Title: VIT_18s0001g07240 – 14-3-3 domain-containing protein in Vitis vinifera

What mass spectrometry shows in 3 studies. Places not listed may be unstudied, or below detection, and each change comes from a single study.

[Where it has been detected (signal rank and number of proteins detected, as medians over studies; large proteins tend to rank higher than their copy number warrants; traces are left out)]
berry mesocarp [no. 51 of 1400 (1 study)]
berry skin (Vitis vinifera with Vitis labrusca) [no. 64 of 820 (1 study)]
berry skin (Vitis vinifera with Vitis berlandieri with Vitis riparia) [no. 120 of 1000 (1 study)]
berry skin [no. 190 of 1000 (1 study)]
leaf petiole [no. 730 of 3900 (1 study)]
leaf (Vitis vinifera with Grapevine red blotch virus) [no. 670 of 3000 (1 study)]
leaf petiole (Vitis vinifera with Grapevine red blotch virus) [no. 800 of 4000 (1 study)]
young leaf [no. 640 of 2400 (1 study)]
leaf [no. 730 of 2900 (1 study)]
young leaf (Vitis vinifera with Grapevine red blotch virus) [no. 740 of 2400 (1 study)]

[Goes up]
veraison vs pre-veraison [berry mesocarp of Niagara Rosada grapevine]: 2x (n=3)
post-veraison vs pre-veraison [berry mesocarp of Niagara Rosada grapevine]: 2.3x (n=3)